Title: rpsG – Small ribosomal subunit protein uS7 in Flavobacterium johnsoniae

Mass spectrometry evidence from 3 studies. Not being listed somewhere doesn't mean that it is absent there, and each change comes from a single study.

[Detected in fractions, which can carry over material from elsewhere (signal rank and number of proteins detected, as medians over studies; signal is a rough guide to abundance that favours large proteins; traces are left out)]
- cultured cells, 70S ribosomes: no. 8 of 81 (1 study)
- cultured cells, membranes: no. 130 of 1700 (2 studies, 12 to 240)
- cultured cells, soluble fraction: no. 280 of 2400 (1 study)